GOLT1A, Vesicle transport protein GOT1A, Homo sapiens [Q6ZVE7]

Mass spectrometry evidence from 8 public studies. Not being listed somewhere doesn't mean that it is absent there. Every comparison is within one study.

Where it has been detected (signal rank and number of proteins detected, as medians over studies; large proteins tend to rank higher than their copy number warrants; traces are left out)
jejunal enterocytes	rank 1800 of 6200 (1 study)
hepatocytes	rank 2100 of 4800 (2 studies, 2000 to 2300)
liver	rank 2400 of 5600 (3 studies, 2300 to 3800)
jejunal mucosa	rank 2900 of 6400 (1 study)
jejunal enteroids	rank 3200 of 6700 (1 study)
liver spheroids	rank 3900 of 5900 (1 study)
intestinal organoid monolayers (Homo sapiens with microbial community)	rank 4300 of 6300 (1 study)

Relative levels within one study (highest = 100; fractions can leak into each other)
hepatocytes 100

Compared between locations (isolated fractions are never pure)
hepatic stellate cells vs hepatocytes — Homo sapiens — quantified only in Hepatocytes (n=3)
liver sinusoidal endothelial cells vs hepatocytes — Homo sapiens — quantified only in Hepatocytes (n=3)